== Abcb6, ATP-binding cassette sub-family B member 6, Mus musculus ==

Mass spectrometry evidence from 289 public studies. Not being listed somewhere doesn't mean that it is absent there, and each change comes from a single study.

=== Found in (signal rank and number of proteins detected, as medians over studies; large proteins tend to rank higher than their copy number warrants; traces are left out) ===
- Hepa 1-6 cells  rank 93 of 7800 (1 study)
- nucleus pulposus  rank 75 of 4300 (1 study)
- cancer-associated fibroblasts  rank 100 of 5500 (1 study)
- pelvis  rank 230 of 6100 (1 study)
- blood myeloid cells  rank 240 of 6000 (1 study)
- forearm bone  rank 280 of 6400 (1 study)
- gonadal white adipocytes  rank 320 of 7600 (1 study)
- femur  rank 300 of 6200 (1 study)
- colon  rank 340 of 6100 (4 studies, 170 to 2200)
- proximal colon  rank 380 of 5900 (1 study)
- calvaria  rank 330 of 4600 (1 study)
- saliva  rank 320 of 2700 (1 study)
- intestinal epithelial cells  rank 560 of 7300 (1 study)
- mIMCD-3 cells  rank 500 of 4700 (1 study)
- distal colon  rank 640 of 6000 (1 study)
- Neuro-2a cells  rank 720 of 6900 (3 studies, 560 to 1100)
- hepatoma cells  rank 800 of 8600 (1 study)
- ileum  rank 810 of 6100 (1 study)
- C2C12 cells  rank 920 of 7200 (1 study)
- small intestine  rank 930 of 6900 (1 study)
- small intestine epithelium  rank 790 of 4900 (1 study)
- thoracic aorta  rank 1000 of 7900 (1 study)
- fetal liver HSPCs  rank 760 of 3300 (1 study)
- epididymal white adipose tissue  rank 1100 of 6200 (3 studies, 700 to 2300)
- NSC-34 cells  rank 1100 of 6300 (1 study)
- N9 microglia  rank 1200 of 6300 (1 study)
- mini-oocytes  rank 1200 of 6000 (1 study)
- mast cells  rank 1300 of 6600 (1 study)
- stomach  rank 1600 of 8000 (2 studies, 1200 to 2000)
- orthotopic ovarian tumor  rank 550 of 930 (1 study)
- MEF cells  rank 1300 of 5100 (1 study)
- olfactory bulb  rank 1300 of 5200 (2 studies, 340 to 2300)
- muscle stem cells  rank 1500 of 6900 (1 study)
- morula  rank 1100 of 3300 (3 studies, 820 to 3500)
- jejunum  rank 1700 of 7600 (2 studies, 540 to 2800)
- preosteoclasts  rank 1400 of 5600 (1 study)
- aorta  rank 1300 of 4200 (2 studies, 1200 to 1300)
- MH22a cells  rank 1500 of 6300 (1 study)
- cortical cultures (Mus musculus with Human alphaherpesvirus 1)  rank 1300 of 4100 (1 study)
- cortical cultures  rank 1300 of 4200 (1 study)
- brown adipose tissue  rank 1600 of 6000 (5 studies, 280 to 3500)
- skeletal muscle  rank 1500 of 5200 (4 studies, 640 to 4900)
- lacrimal gland  rank 820 of 1500 (1 study)
- heart  rank 1500 of 4800 (13 studies, middle half 370 to 3200)
- full-grown oocytes  rank 1400 of 3800 (2 studies, 1000 to 1800)
- C2C12 myotubes  rank 1700 of 5300 (2 studies, 1000 to 2400)
- oocytes  rank 1400 of 3600 (5 studies, 250 to 2400)
- leukemia stem cells  rank 1900 of 6100 (2 studies, 66 to 3700)
- round spermatids  rank 2000 of 6100 (2 studies, 1600 to 2400)
- forebrain excitatory neurons  rank 1700 of 4700 (1 study)
- metaphase II oocytes  rank 1000 of 1600 (1 study)
- LM3 cells  rank 2000 of 5800 (1 study)
- neural stem cells  rank 1600 of 4000 (1 study)
- 2-cell embryo  rank 1200 of 2200 (1 study)
- spermatogonia  rank 2000 of 5900 (2 studies, 1800 to 2200)
- pancreatic islets  rank 2400 of 8400 (3 studies, 2300 to 2400)
- spleen  rank 2300 of 7500 (9 studies, middle half 1600 to 3900)
- CD8+ T cells  rank 2200 of 6700 (5 studies, 170 to 4900)
- reticulocytes  rank 1300 of 2000 (1 study)
- osteoclasts  rank 1700 of 3400 (1 study)
- lung  rank 2700 of 8200 (6 studies, 280 to 5900)
- kidney  rank 2300 of 5800 (18 studies, middle half 1600 to 2600)
- colon epithelium (Mus musculus with Citrobacter rodentium)  rank 2400 of 6300 (1 study)
- soleus muscle  rank 2200 of 5100 (2 studies, 1400 to 3000)
- cerebellum  rank 2400 of 6000 (2 studies, 2100 to 2600)
- 1-cell embryo  rank 1600 of 2500 (1 study)
- Pfa1 cells  rank 2000 of 4100 (1 study)
- dorsal root ganglion  rank 3000 of 8800 (2 studies, 2400 to 3500)
- immortalized bone marrow-derived macrophages  rank 2200 of 4900 (1 study)
- bone marrow-derived macrophages  rank 2600 of 6300 (6 studies, 54 to 4200)
- retina  rank 2600 of 6100 (5 studies, 1100 to 4500)
- subcutaneous adipose tissue  rank 3100 of 8700 (1 study)
- paw skin  rank 2800 of 6900 (2 studies, 2400 to 3100)
- MII oocytes  rank 2400 of 5200 (3 studies, 1300 to 3500)
- adipose tissue  rank 2700 of 6500 (1 study)
- J774A.1 cells  rank 2600 of 5900 (1 study)
- B16-F10 cells  rank 2900 of 7400 (1 study)
- fibroblasts  rank 3100 of 7900 (1 study)
- glomerulus  rank 2900 of 7200 (2 studies, 2000 to 3900)
- liver  rank 2600 of 5700 (51 studies, middle half 2000 to 3500)
- left ventricle  rank 2500 of 4800 (3 studies, 320 to 3000)
- visceral adipose tissue  rank 3300 of 8700 (1 study)
- embryonic stem cells  rank 2800 of 6200 (10 studies, middle half 2400 to 4200)
- striatum  rank 3000 of 7200 (2 studies, 2400 to 3600)
- cardiomyocytes  rank 2700 of 5800 (2 studies, 2300 to 3100)
- sperm  rank 2400 of 4200 (3 studies, 1800 to 2800)
- Paneth cells  rank 2500 of 4600 (1 study)
- BV-2 cells  rank 3400 of 8100 (1 study)
- IMG microglial cells  rank 3300 of 7700 (2 studies, 3200 to 3400)
- cortical astrocytes  rank 3000 of 6500 (1 study)
- hepatocytes  rank 3200 of 7100 (2 studies, 3100 to 3300)
- 4-cell embryo  rank 2300 of 3600 (2 studies, 1300 to 3300)
- NCU10K cells  rank 2300 of 3600 (1 study)
- ML-1 cells  rank 3200 of 7100 (1 study)
- testis  rank 3100 of 6600 (6 studies, 2100 to 4400)
- late 2-cell embryo  rank 2800 of 5200 (2 studies, 2200 to 3400)
- hippocampus  rank 3100 of 6700 (4 studies, 82 to 4100)
- spermatocytes  rank 3200 of 7000 (1 study)
- lung tumor  rank 2600 of 4400 (1 study)
- 8-cell embryo  rank 2400 of 3900 (2 studies, 1400 to 3500)
- ovary  rank 3500 of 7900 (1 study)
- gastric epithelial cells  rank 2600 of 4400 (1 study)
- astrocytes  rank 3300 of 6800 (2 studies, 1500 to 5000)
- liver-recruited macrophages  rank 2700 of 4600 (1 study)
- muscle  rank 2400 of 3500 (1 study)
- colon epithelial cells  rank 3300 of 6800 (3 studies, 2000 to 3500)
- hippocampal neurons  rank 3500 of 7300 (2 studies, 3300 to 3700)
- blastocyst  rank 2700 of 4200 (3 studies, 1300 to 4100)
- spinal cord macrophages  rank 3800 of 8400 (1 study)
- intestine  rank 3700 of 7800 (2 studies, 3400 to 3900)
- alveolar macrophages  rank 2700 of 4000 (1 study)
- kidney tubules  rank 3300 of 6100 (2 studies, 3200 to 3400)
- primary neurons  rank 4100 of 9200 (1 study)
- cultured hippocampal neurons  rank 2800 of 4400 (1 study)
- heart left ventricle  rank 3100 of 5000 (1 study)
- right ventricle  rank 3000 of 4800 (2 studies, 2600 to 3400)
- cortical neurons (Mus musculus with West Nile virus)  rank 3100 of 4800 (1 study)
- pancreas  rank 3800 of 7400 (2 studies, 3300 to 4300)
- hematopoietic progenitor cells  rank 3600 of 6600 (1 study)
- microglia  rank 3700 of 7000 (3 studies, 2400 to 4800)
- spinal cord stem cell cultures  rank 3100 of 4900 (1 study)
- Paneth cells (Mus musculus with Salmonella enterica)  rank 3100 of 4600 (1 study)
- embryonic fibroblasts  rank 4000 of 7600 (6 studies, 340 to 5300)
- cortex  rank 3800 of 6700 (1 study)
- neural retina  rank 3700 of 6200 (2 studies)
- diaphragm  rank 3700 of 6100 (1 study)
- NIH-3T3 cells  rank 3900 of 6800 (2 studies, 3500 to 4300)
- E0771 cells  rank 3700 of 6000 (1 study)
- brain endothelial cells  rank 3600 of 5500 (3 studies, 370 to 4100)
- cortical neurons  rank 3800 of 6000 (5 studies, 350 to 5100)
- B cells  rank 3800 of 6000 (1 study)
- B16 cells  rank 3700 of 5600 (1 study)
- thalamus  rank 4700 of 8800 (1 study)
- Th2 cells  rank 4400 of 7200 (2 studies, 3700 to 5000)
- splenic red pulp macrophages  rank 4200 of 6400 (1 study)
- lung fibroblasts  rank 4400 of 7100 (1 study)
- cerebral cortex  rank 4800 of 7800 (2 studies)
- cytotoxic T cells  rank 4400 of 6600 (1 study)
- peritoneal macrophages  rank 4700 of 6800 (1 study)
- cultured microglia  rank 4900 of 7000 (1 study)
- somites  rank 5400 of 7800 (1 study)
- MIN6 cells  rank 5700 of 8300 (1 study)
- kidney glomerulus  rank 5800 of 8800 (1 study)
- glomeruli  rank 6700 of 9700 (1 study)

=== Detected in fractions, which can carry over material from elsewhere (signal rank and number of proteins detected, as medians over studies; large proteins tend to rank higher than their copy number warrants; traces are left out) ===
- retina, membranes  rank 68 of 4200 (1 study)
- cortical neurons, membranes  rank 66 of 2100 (1 study)
- hepatic stellate cells, cytosol  rank 140 of 3100 (1 study)
- brain endothelial cells, extracellular vesicles  rank 260 of 4900 (1 study)
- bone marrow, cytoplasm  rank 330 of 8000 (1 study)
- gonadal white adipocytes, culture medium  rank 310 of 6900 (1 study)
- hepatic stellate cells, membranes  rank 260 of 3900 (1 study)
- RAW264.7 cells, phagosomes  rank 240 of 2800 (1 study)
- E0771 LM2 cells, plasma membrane  rank 360 of 3300 (1 study)
- spleen, integral membranes  rank 410 of 2200 (1 study)
- kidney, integral membranes  rank 420 of 1700 (1 study)
- C2C12 cells, cytoplasm  rank 830 of 6900 (1 study)
- inferior colliculus, synaptosome-enriched P2 fraction  rank 750 of 4700 (1 study)
- kidney, extracted fraction  rank 600 of 2300 (1 study)
- lung, integral membranes  rank 630 of 2200 (1 study)
- heart, membranes  rank 700 of 2700 (1 study)
- retina photoreceptor segments, photoreceptor segments  rank 770 of 3000 (1 study)
- liver, cytoplasm  rank 1900 of 6600 (1 study)
- bone marrow, membranes  rank 2300 of 8900 (1 study)

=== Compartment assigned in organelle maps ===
- lysosome  E14TG2a cells

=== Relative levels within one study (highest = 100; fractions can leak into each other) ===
- BV-2 cells 100, microglia 26, cultured microglia 19
- liver 100, kidney 94, brain 42
- paw skin 100, dorsal root ganglion 90, dorsal spinal cord 47, sciatic nerve 37
- fractions of 4T1 cells: 2800 g pellet 100, blebbisomes 73, large extracellular vesicles 46, motile vesicles 37, down to small extracellular vesicles 18

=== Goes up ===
- activated vs naive — primary B cells from mouse lymph nodes — quantified only in Activated control (n=3)
- anti-CD40 (40 h) vs naive — B cells purified from lymph nodes of adult C57BL/6 mice — quantified only in CD40 (n=3)
- anti-CD40 + IL-4 (40 h) vs naive — B cells purified from lymph nodes of adult C57BL/6 mice — quantified only in CD40 + IL-4 (n=3)
- anti-IgM (40 h) vs naive — B cells purified from lymph nodes of adult C57BL/6 mice — quantified only in IgM (n=3)
- anti-IgM + anti-CD40 (40 h) vs naive — B cells purified from lymph nodes of adult C57BL/6 mice — quantified only in IgM + CD40 (n=3); this study has 2 more such comparisons
- CD3/CD28 activation for 24 h vs non-stimulated, empty vector — primary CD4+ T cells from mice transduced with an empty vector — 1.6x (n=4)
- CD3/CD28 activation for 48 h vs non-stimulated, empty vector — primary CD4+ T cells from mice transduced with an empty vector — 2x (n=4)
- 72 h of epiblast-like cell induction vs untreated — mouse embryonic stem cells (E14TG2a) differentiated towards epiblast-like cells — 2.6x (n=4)
- 72 h vs 0 h — mouse embryonic stem cell-derived gastruloids — 1.6x (n=3)
- high-fat diet-induced obesity vs chow-fed control — inguinal white adipose tissue of adult male C57BL/6J mice — 2.1x (n=5)
- Foxn1 overexpression vs GFP control, both in normoxia — cultured mouse keratinocytes co-cultured with dermal fibroblasts — 4.6x
- Foxn1 overexpression vs GFP control, both in hypoxia — cultured mouse keratinocytes co-cultured with dermal fibroblasts — 5.9x
- 4 weeks vs 1 week of age — kidney of C57BL/6J mice — 1.5x (n=10)
- 450 mOsm/l medium vs 350 mOsm/l control, both at 37 °C — quiescent primary lung fibroblasts from mice, grown to confluence in culture — 1.5x (n=2)
- IgE and IL-4 vs untreated — cultured primary mouse mast cells — 1.7x (n=4)
- Cln3Δex7/8 homozygous vs control, at 3 months of age — acutely isolated (CD11b MACS) microglia from mice — 1.8x (n=5)
- Cln3Δex7/8 homozygous vs control, at 12 months of age — acutely isolated (CD11b MACS) microglia from mice — 2x (n=4)
- postnatal day 15 vs day 10 — oocytes isolated from mouse ovaries — 2.1x (n=6)
- beta-cell Vps41 knockout vs floxed control — pancreatic islets of female mice — 6x (n=3)
- ERK inhibitor (24 h) vs DMSO — primary myoblasts isolated from mouse gastrocnemius muscle and expanded in culture — 2.1x (n=3)
- IFN-γ and LPS (24 h) vs untreated — mouse RAW264.7 macrophage cell line — 4.4x (n=3, technical repeats)
- Tmem232 knockout vs wild type — sperm from the cauda epididymis of 8-week-old male mice — 1.9x (n=3)
- high-fat diet vs control diet — subcutaneous white adipose tissue of adult male C57BL/6 mice — 1.6x (n=6)
- hypoxia vs normoxia, wild type — murine T cells — 2.3x (n=4)

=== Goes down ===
- Myc knockout vs control — splenic follicular B cells from mice, sorted and activated in culture with anti-IgM and IL-4 for 24 h — 1.9x (n=3)
- LPS + IL-4 stimulation vs naive — primary B cells from mouse lymph nodes, activated in culture — 3.7x (n=3)
- blastocyst vs full-grown oocyte — blastocysts from C57BL/6J female x PWK/PhJ male mice, cultured in vitro from 8-cell embryos vs full-grown oocytes of C57BL/6J female mice — 1.9x (n=2)
- GATA-2 -77 enhancer mutant vs wild type — FACS-sorted blood progenitor cells from mice — 2x (n=3)
- Emc3 knockout vs floxed control — brown adipose tissue of mice — 3.7x (n=3)
- T-cadherin siRNA vs control siRNA — C2C12 mouse myotubes — 1.6x (n=4)
- wild-type C. rodentium-attached cells (6 dpi) vs uninfected — EpCAM+ colonic epithelial cells sorted from distal colon of C57BL/6 mice — 2.1x (n=3)
- CRM12 C. rodentium-attached cells (6 dpi) vs uninfected — EpCAM+ colonic epithelial cells sorted from distal colon of C57BL/6 mice — 1.8x (n=3)
- heterozygous Chchd10 mutant knock-in vs wild type — heart tissue of mice — 1.4x (n=4)
- Rbm20 P635L knock-in vs wild type — NP-40 soluble fraction of left ventricles of 14-17 week old mice — 1.8x (n=6)
- Rbm20 R636Q knock-in vs wild type — NP-40 soluble fraction of left ventricles of 14-17 week old mice — 1.7x (n=6)
- wild-type Citrobacter rodentium infection vs uninfected — intestinal epithelial cells isolated from the colon of mice — 1.5x (n=2)
- DEN-induced tumor vs saline-treated liver — mitochondria isolated from liver of adult C3H/HeJ mice — 5.3x (n=8)
- DEN-induced tumor vs nontumor tissue of DEN-treated mice — mitochondria isolated from liver of adult C3H/HeJ mice — 2.7x (n=9)
- hepatocyte Tsc1 knockout with RagA GTP vs wild type — livers of adult female mice after 24 h fasting — 1.6x (n=4)
- postnatal day 5 vs day 2 — oocytes isolated from mouse ovaries — 3x (n=6)
- treated vs untreated — proximal colon of mice — 2.1x (n=8)
- IFN-γ activation vs resting — phagosomes isolated from RAW264.7 mouse macrophages — 2.6x (n=3)
- 4 weeks vs 1 week of age — spleen of C57BL/6J mice — 1.7x (n=10)
- 8 weeks vs 4 weeks of age — spleen of C57BL/6J mice — 1.6x (n=10)

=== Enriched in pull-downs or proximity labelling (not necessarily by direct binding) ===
- LysoTag lysosome IP vs mock IP, wild-type VPS35 — anti-HA pull-downs from immortalized mouse embryonic fibroblasts — 8.8x (n=6)
- LysoTag lysosome IP vs mock IP, VPS35 D620N — anti-HA pull-downs from immortalized mouse embryonic fibroblasts — 19x (n=6)
- LysoTag lysosome IP vs mock IP — anti-HA pull-downs from homozygous VPS35 D620N knock-in mouse embryonic fibroblasts — 15x (n=6)
- LysoTag (L+) lysosome IP vs control (L-) IP — lysosome immunoprecipitates from liver of adult mice — 85x (n=3)
- TMEM192-3xHA anti-HA LysoIP vs untagged background, cells without human APOE — anti-HA lysosome immunoprecipitates from mouse Neuro-2a neuroblastoma cells — 53x (n=3)
- TMEM192-3xHA anti-HA LysoIP vs untagged background, cells expressing human APOE3 — anti-HA lysosome immunoprecipitates from mouse Neuro-2a neuroblastoma cells — 70x (n=3)
- TMEM192-3xHA anti-HA LysoIP vs untagged background, cells expressing human APOE4 — anti-HA lysosome immunoprecipitates from mouse Neuro-2a neuroblastoma cells — 210x (n=3)

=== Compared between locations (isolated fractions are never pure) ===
- dorsal spinal cord vs dorsal root ganglia — Mus musculus — 1.9x lower (n=6)
- villi vs crypts, both pair-fed — Mus musculus — 2.2x higher (n=7)
- kidney vs brain — Mus musculus — 2.2x higher (n=2)
- liver vs brain — Mus musculus — 2.4x higher (n=2)